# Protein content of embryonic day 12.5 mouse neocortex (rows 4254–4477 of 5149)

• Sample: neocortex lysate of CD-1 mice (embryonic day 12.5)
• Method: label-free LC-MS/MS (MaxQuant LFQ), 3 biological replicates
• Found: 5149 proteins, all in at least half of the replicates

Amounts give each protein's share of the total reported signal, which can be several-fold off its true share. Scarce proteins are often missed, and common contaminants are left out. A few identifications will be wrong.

4254. Arhgef10l (Rho guanine nucleotide exchange factor 10-like protein)	9.7 ppm
4255. Smn1 (Survival motor neuron protein)	9.7 ppm
4256. Postn (Periostin)	9.7 ppm
4257. Raph1 (Ras association (RalGDS/AF-6) and pleckstrin homology domains 1)	9.7 ppm
4258. Ciao3 (Cytosolic iron-sulfur assembly component 3)	9.7 ppm
4259. Vps41 (Vacuolar protein sorting-associated protein 41 homolog)	9.7 ppm
4260. Pi4kb (Phosphatidylinositol 4-kinase beta)	9.7 ppm
4261. Slc9a6 (Sodium/hydrogen exchanger 6)	9.6 ppm
4262. Blm (RecQ-like DNA helicase BLM)	9.6 ppm
4263. Dapk1 (Death-associated protein kinase 1)	9.6 ppm
4264. Agpat4 (1-acyl-sn-glycerol-3-phosphate acyltransferase delta)	9.6 ppm
4265. Pdxk (Pyridoxal kinase)	9.6 ppm
4266. Apba2 (Amyloid-beta A4 precursor protein-binding family A member 2)	9.6 ppm
4267. Rad54l2 (Helicase ARIP4)	9.6 ppm
4268. Dhx37 (DEAH (Asp-Glu-Ala-His) box polypeptide 37)	9.6 ppm
4269. Ppfia2 (Liprin-alpha-2)	9.6 ppm
4270. Senp1 (Sentrin-specific protease 1)	9.6 ppm
4271. Dhcr24 (Delta(24)-sterol reductase)	9.6 ppm
4272. Ighg3 (Ig gamma-3 chain C region)	9.6 ppm
4273. Ttk (Dual specificity protein kinase TTK)	9.6 ppm
4274. Znf219 (Zinc finger protein 219)	9.5 ppm
4275. Nsun6 (tRNA (cytosine(72)-C(5))-methyltransferase NSUN6)	9.5 ppm
4276. Pik3c2a (Phosphatidylinositol 4-phosphate 3-kinase C2 domain-containing subunit alpha)	9.5 ppm
4277. Rb1cc1 (RB1-inducible coiled-coil protein 1)	9.5 ppm
4278. Melk (Maternal embryonic leucine zipper kinase)	9.5 ppm
4279. Ireb2 (Iron-responsive element-binding protein 2)	9.5 ppm
4280. Svil (Supervillin)	9.5 ppm
4281. Caap1 (Caspase activity and apoptosis inhibitor 1)	9.5 ppm
4282. Kmt2b (Histone-lysine N-methyltransferase 2B)	9.5 ppm
4283. Aurkb (Aurora kinase B)	9.5 ppm
4284. Nell2 (Protein kinase C-binding protein NELL2)	9.5 ppm
4285. Cnot8 (CCR4-NOT transcription complex subunit 8)	9.5 ppm
4286. Eif2ak2 (Interferon-induced, double-stranded RNA-activated protein kinase)	9.5 ppm
4287. Ttyh3 (Protein tweety homolog 3)	9.5 ppm
4288. Znf593 (Zinc finger protein 593)	9.5 ppm
4289. Pja1 (E3 ubiquitin-protein ligase Praja-1)	9.4 ppm
4290. Nos1 (Nitric oxide synthase 1)	9.4 ppm
4291. Pole4 (DNA polymerase epsilon subunit 4)	9.4 ppm
4292. Apoo (MICOS complex subunit Mic26)	9.4 ppm
4293. Galnt1 (Polypeptide N-acetylgalactosaminyltransferase 1)	9.4 ppm
4294. Myo1c (Unconventional myosin-Ic)	9.4 ppm
4295. Polr3f (DNA-directed RNA polymerase III subunit RPC6)	9.4 ppm
4296. Sez6 (Seizure protein 6)	9.4 ppm
4297. Khdc4 (KH homology domain-containing protein 4)	9.4 ppm
4298. Aldh3a2 (Aldehyde dehydrogenase family 3 member A2)	9.4 ppm
4299. Hemk2 (Methyltransferase HEMK2)	9.4 ppm
4300. Draxin (Draxin)	9.4 ppm
4301. Cdc45 (Cell division control protein 45 homolog)	9.4 ppm
4302. Sv2a (Synaptic vesicle glycoprotein 2A)	9.4 ppm
4303. Haus7 (HAUS augmin-like complex subunit 7)	9.3 ppm
4304. Hmgn1 (Non-histone chromosomal protein HMG-14)	9.3 ppm
4305. Inip (SOSS complex subunit C)	9.3 ppm
4306. Lrsam1 (E3 ubiquitin-protein ligase LRSAM1)	9.3 ppm
4307. Coa3 (Cytochrome c oxidase assembly factor 3 homolog, mitochondrial)	9.3 ppm
4308. Polr3d (DNA-directed RNA polymerase III subunit RPC4)	9.3 ppm
4309. Hexa (Beta-hexosaminidase subunit alpha)	9.3 ppm
4310. Lpgat1 (Acyl-CoA:lysophosphatidylglycerol acyltransferase 1)	9.3 ppm
4311. 5031439G07Rik (Uncharacterized protein KIAA0930 homolog)	9.3 ppm
4312. Sipa1l2 (Signal-induced proliferation-associated 1-like protein 2)	9.3 ppm
4313. Stxbp3 (Syntaxin-binding protein 3)	9.3 ppm
4314. Arl14ep (ARL14 effector protein)	9.2 ppm
4315. Lhpp (Phospholysine phosphohistidine inorganic pyrophosphate phosphatase)	9.2 ppm
4316. Csnk1g3 (Casein kinase I isoform gamma-3)	9.2 ppm
4317. Tnrc6b (Trinucleotide repeat-containing gene 6B protein)	9.2 ppm
4318. Get1 (Guided entry of tail-anchored proteins factor 1)	9.2 ppm
4319. Gmip (GEM-interacting protein)	9.2 ppm
4320. Uaca (Uveal autoantigen with coiled-coil domains and ankyrin repeats)	9.2 ppm
4321. Setd1b (Histone-lysine N-methyltransferase SETD1B)	9.2 ppm
4322. Spout1 (28S rRNA (uridine-N(3))-methyltransferase)	9.2 ppm
4323. Gon7 (EKC/KEOPS complex subunit GON7)	9.2 ppm
4324. Trip4 (Activating signal cointegrator 1)	9.2 ppm
4325. Mapk11 (Mitogen-activated protein kinase 11)	9.2 ppm
4326. Rpf2 (Ribosome production factor 2 homolog)	9.1 ppm
4327. Ubtd2 (Ubiquitin domain-containing protein 2)	9.1 ppm
4328. Exd2 (Exonuclease 3'-5' domain-containing protein 2)	9.1 ppm
4329. Brcc3 (Lys-63-specific deubiquitinase BRCC36)	9.1 ppm
4330. Trappc10 (Trafficking protein particle complex subunit 10)	9.1 ppm
4331. Rab3ip (Rab-3A-interacting protein)	9 ppm
4332. Cyhr1 (Cysteine and histidine-rich protein 1)	9 ppm
4333. Celf4 (CUGBP Elav-like family member 4)	9 ppm
4334. Foxp1 (Forkhead box protein P1)	9 ppm
4335. Limd1 (LIM domain-containing protein 1)	9 ppm
4336. Fnbp1 (Formin-binding protein 1)	9 ppm
4337. Pls1 (Plastin-1)	9 ppm
4338. Sepsecs (O-phosphoseryl-tRNA(Sec) selenium transferase)	9 ppm
4339. Mrps6 (Small ribosomal subunit protein bS6m)	9 ppm
4340. Dhx35 (Probable ATP-dependent RNA helicase DHX35)	9 ppm
4341. Bap1 (Ubiquitin carboxyl-terminal hydrolase BAP1)	9 ppm
4342. Pygl (Glycogen phosphorylase, liver form)	8.9 ppm
4343. Pip4k2a (Phosphatidylinositol 5-phosphate 4-kinase type-2 alpha)	8.9 ppm
4344. Stmn3 (Stathmin-3)	8.9 ppm
4345. Rab6b (Ras-related protein Rab-6B)	8.9 ppm
4346. Tbcel (Tubulin-specific chaperone cofactor E-like protein)	8.9 ppm
4347. Pwwp3a (PWWP domain-containing DNA repair factor 3A)	8.9 ppm
4348. Zfyve19 (Abscission/NoCut checkpoint regulator)	8.9 ppm
4349. Usp46 (Ubiquitin carboxyl-terminal hydrolase 46)	8.9 ppm
4350. Polr1e (DNA-directed RNA polymerase I subunit RPA49)	8.9 ppm
4351. Ubap1 (Ubiquitin-associated protein 1)	8.9 ppm
4352. Taok2 (Serine/threonine-protein kinase TAO2)	8.9 ppm
4353. Rogdi (Protein rogdi homolog)	8.8 ppm
4354. Pkp4 (Plakophilin-4)	8.8 ppm
4355. Slc1a3 (Excitatory amino acid transporter 1)	8.8 ppm
4356. Lmtk2 (Serine/threonine-protein kinase LMTK2)	8.8 ppm
4357. Wdr13 (WD repeat-containing protein 13)	8.8 ppm
4358. Tmem132a (Transmembrane protein 132A)	8.8 ppm
4359. Tor1b (Torsin-1B)	8.8 ppm
4360. Tcaf2 (TRPM8 channel-associated factor 2)	8.8 ppm
4361. Rgma (Repulsive guidance molecule A)	8.8 ppm
4362. Plod1 (Procollagen-lysine,2-oxoglutarate 5-dioxygenase 1)	8.8 ppm
4363. Rab3c (Ras-related protein Rab-3C)	8.8 ppm
4364. Rab5b (Ras-related protein Rab-5B)	8.8 ppm
4365. Cdk5rap2 (CDK5 regulatory subunit-associated protein 2)	8.8 ppm
4366. Uri1 (Unconventional prefoldin RPB5 interactor)	8.8 ppm
4367. Kri1 (Protein KRI1 homolog)	8.7 ppm
4368. Hccs (Holocytochrome c-type synthase)	8.7 ppm
4369. Git2 (GIT ArfGAP 2)	8.7 ppm
4370. Zscan21 (Zinc finger and SCAN domain-containing protein 21)	8.7 ppm
4371. Lrrc42 (Leucine-rich repeat-containing protein 42)	8.7 ppm
4372. Atg5 (Autophagy protein 5)	8.7 ppm
4373. Lamtor3 (Ragulator complex protein LAMTOR3)	8.7 ppm
4374. Pdzd8 (PDZ domain-containing protein 8)	8.7 ppm
4375. Comtd1 (Catechol O-methyltransferase domain-containing protein 1)	8.7 ppm
4376. Tacc1 (Transforming acidic coiled-coil-containing protein 1)	8.7 ppm
4377. Emc3 (ER membrane protein complex subunit 3)	8.7 ppm
4378. Cd109 (CD109 antigen)	8.7 ppm
4379. Mid1 (E3 ubiquitin-protein ligase Midline-1)	8.6 ppm
4380. Ankrd10 (Ankyrin repeat domain-containing protein 10)	8.6 ppm
4381. Tmeff1 (Tomoregulin-1)	8.6 ppm
4382. Commd2 (COMM domain-containing protein 2)	8.6 ppm
4383. Zswim8 (Zinc finger SWIM domain-containing protein 8)	8.6 ppm
4384. Ift122 (Intraflagellar transport protein 122 homolog)	8.6 ppm
4385. Gse1 (Genetic suppressor element 1)	8.6 ppm
4386. Cdh13 (Cadherin-13)	8.6 ppm
4387. Tspan6 (Tetraspanin-6)	8.6 ppm
4388. Tlk1 (Serine/threonine-protein kinase tousled-like 1)	8.6 ppm
4389. Vav2 (Guanine nucleotide exchange factor VAV2)	8.6 ppm
4390. Smc6 (Structural maintenance of chromosomes protein 6)	8.6 ppm
4391. Plekho1 (Pleckstrin homology domain-containing family O member 1)	8.6 ppm
4392. Gna12 (Guanine nucleotide-binding protein subunit alpha-12)	8.6 ppm
4393. Kctd1/Kctd21 (BTB/POZ domain-containing protein KCTD1)	8.6 ppm
4394. Scai (Protein SCAI)	8.5 ppm
4395. Mettl9 (Protein-L-histidine N-pros-methyltransferase)	8.5 ppm
4396. Dgke (Diacylglycerol kinase epsilon)	8.5 ppm
4397. Bach2 (Transcription regulator protein BACH2)	8.4 ppm
4398. Kat8 (Histone acetyltransferase KAT8)	8.4 ppm
4399. Myt1 (Myelin transcription factor 1)	8.4 ppm
4400. Eif4enif1 (Eukaryotic translation initiation factor 4E transporter)	8.4 ppm
4401. Igsf3 (Immunoglobulin superfamily member 3)	8.4 ppm
4402. Emg1 (Ribosomal RNA small subunit methyltransferase NEP1)	8.4 ppm
4403. Gli3 (Transcriptional activator GLI3)	8.4 ppm
4404. Dcp2 (m7GpppN-mRNA hydrolase)	8.4 ppm
4405. Bcor (BCL-6 corepressor)	8.4 ppm
4406. Plxna3 (Plexin-A3)	8.4 ppm
4407. Pnisr (Arginine/serine-rich protein PNISR)	8.4 ppm
4408. Vhl (von Hippel-Lindau disease tumor suppressor)	8.4 ppm
4409. Gimap4 (GTPase IMAP family member 4)	8.4 ppm
4410. Fahd1 (Oxaloacetate tautomerase FAHD1, mitochondrial)	8.3 ppm
4411. Ttc9c (Tetratricopeptide repeat protein 9C)	8.3 ppm
4412. Rpp38 (Ribonuclease P protein subunit p38)	8.3 ppm
4413. Rmc1 (Regulator of MON1-CCZ1 complex)	8.3 ppm
4414. Tdrkh (Tudor and KH domain-containing protein)	8.3 ppm
4415. Dtx3 (Probable E3 ubiquitin-protein ligase DTX3)	8.3 ppm
4416. Smarca2 (SWI/SNF-related matrix-associated actin-dependent regulator of chromatin subfamily A member 2)	8.2 ppm
4417. Lnpk (Endoplasmic reticulum junction formation protein lunapark)	8.2 ppm
4418. Col15a1 (Collagen alpha-1(XV) chain)	8.2 ppm
4419. Polr1d (DNA-directed RNA polymerases I and III subunit RPAC2)	8.2 ppm
4420. Ing4 (Inhibitor of growth protein 4)	8.2 ppm
4421. Slirp (SRA stem-loop-interacting RNA-binding protein, mitochondrial)	8.2 ppm
4422. Cacnb3 (Voltage-dependent L-type calcium channel subunit beta-3)	8.2 ppm
4423. Arhgef18 (Rho guanine nucleotide exchange factor 18)	8.2 ppm
4424. Zc2hc1a (Zinc finger C2HC domain-containing protein 1A)	8.2 ppm
4425. Fbxw9 (F-box/WD repeat-containing protein 9)	8.2 ppm
4426. Kif20b (Kinesin-like protein KIF20B)	8.2 ppm
4427. Stx18 (Syntaxin-18)	8.2 ppm
4428. L1cam (Neural cell adhesion molecule L1)	8.2 ppm
4429. Napb (Beta-soluble NSF attachment protein)	8.2 ppm
4430. Pxdn (Peroxidasin homolog)	8.2 ppm
4431. Hsd17b7 (3-keto-steroid reductase/17-beta-hydroxysteroid dehydrogenase 7)	8.2 ppm
4432. Casp7 (Caspase-7)	8.2 ppm
4433. Mpp1 (55 kDa erythrocyte membrane protein)	8.2 ppm
4434. Bend3 (BEN domain-containing protein 3)	8.2 ppm
4435. Gtf2h2 (General transcription factor IIH subunit 2)	8.2 ppm
4436. Ggct (Gamma-glutamylcyclotransferase)	8.2 ppm
4437. Mettl14 (N(6)-adenosine-methyltransferase non-catalytic subunit METTL14)	8.2 ppm
4438. Shroom2 (Protein Shroom2)	8.2 ppm
4439. Decr1 (2,4-dienoyl-CoA reductase [(3E)-enoyl-CoA-producing], mitochondrial)	8.2 ppm
4440. Q9D7E4 (UPF0449 protein C19orf25 homolog)	8.2 ppm
4441. Ly6h (Lymphocyte antigen 6H)	8.2 ppm
4442. Ddx11 (ATP-dependent DNA helicase DDX11)	8.1 ppm
4443. Mme (Neprilysin)	8.1 ppm
4444. Atg2a (Autophagy-related protein 2 homolog A)	8.1 ppm
4445. Dph7 (Diphthine methyltransferase)	8.1 ppm
4446. Nol4l (Nucleolar protein 4-like)	8.1 ppm
4447. Hdac8 (Histone deacetylase 8)	8.1 ppm
4448. Stxbp2 (Syntaxin-binding protein 2)	8.1 ppm
4449. Rabgap1l (Rab GTPase-activating protein 1-like)	8.1 ppm
4450. Noc4l (Nucleolar complex protein 4 homolog)	8.1 ppm
4451. Sumo3 (Small ubiquitin-related modifier 3)	8.1 ppm
4452. Khnyn (Protein KHNYN)	8.1 ppm
4453. Chid1 (Chitinase domain-containing protein 1)	8 ppm
4454. Rchy1 (RING finger and CHY zinc finger domain-containing protein 1)	8 ppm
4455. Ube2s (Ubiquitin-conjugating enzyme E2 S)	8 ppm
4456. Ccnt1 (Cyclin-T1)	8 ppm
4457. Snx24 (Sorting nexin-24)	8 ppm
4458. Mmtag2 (Multiple myeloma tumor-associated protein 2 homolog)	8 ppm
4459. Actl6b (Actin-like protein 6B)	8 ppm
4460. Gpsm2 (G-protein-signaling modulator 2)	8 ppm
4461. Knstrn (Small kinetochore-associated protein)	8 ppm
4462. Clcn6 (H(+)/Cl(-) exchange transporter 6)	8 ppm
4463. Dvl3 (Segment polarity protein dishevelled homolog DVL-3)	8 ppm
4464. Rrp7a (Ribosomal RNA-processing protein 7 homolog A)	8 ppm
4465. Aida (Axin interactor, dorsalization-associated protein)	8 ppm
4466. Otud6b (Deubiquitinase OTUD6B)	8 ppm
4467. Rpp14 (Ribonuclease P protein subunit p14)	7.9 ppm
4468. Med30 (Mediator of RNA polymerase II transcription subunit 30)	7.9 ppm
4469. Rrn3 (RNA polymerase I-specific transcription initiation factor RRN3)	7.9 ppm
4470. Ssbp3 (Single-stranded DNA-binding protein 3)	7.9 ppm
4471. Rasa3 (Ras GTPase-activating protein 3)	7.9 ppm
4472. Trak1 (Trafficking kinesin-binding protein 1)	7.9 ppm
4473. Uggt2 (UDP-glucose:glycoprotein glucosyltransferase 1)	7.9 ppm
4474. Ptprg (Receptor-type tyrosine-protein phosphatase gamma)	7.9 ppm
4475. Rbmx2 (RNA-binding motif protein, X-linked 2)	7.9 ppm
4476. Map3k7 (Mitogen-activated protein kinase kinase kinase 7)	7.9 ppm
4477. Polr1f (DNA-directed RNA polymerase I subunit RPA43)	7.9 ppm